# Zea mays TUBB6 Tubulin beta-6 chain [Q41783]

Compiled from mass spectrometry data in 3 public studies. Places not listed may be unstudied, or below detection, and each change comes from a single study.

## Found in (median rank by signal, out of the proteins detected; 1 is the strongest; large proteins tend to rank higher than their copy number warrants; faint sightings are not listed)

- embryo	no. 350 of 1700 (1 study)
- root	no. 730 of 2200 (1 study)
- callus	no. 870 of 1400 (1 study)

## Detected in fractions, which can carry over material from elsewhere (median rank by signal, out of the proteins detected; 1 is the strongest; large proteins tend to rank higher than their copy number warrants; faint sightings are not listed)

- leaf, depleted of abundant proteins	no. 250 of 2100 (1 study)

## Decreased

- callus induced in culture from immature zygotic embryos of maize Tuxpeño VS-535 vs immature zygotic embryos of maize Tuxpeño VS-535 | callus induced from immature embryo (one month) vs immature embryo | 2.7-fold (n=3)
- callus induced in culture from mature zygotic embryos of maize Tuxpeño VS-535 vs mature zygotic embryos of maize Tuxpeño VS-535 | callus induced from mature embryo (one month) vs mature embryo | 3.5-fold (n=3)
- RuBisCO-depleted leaf extracts of maize inbred B73 | drought (10 days) vs well-watered, in inbred B73 | 2.6-fold (n=3)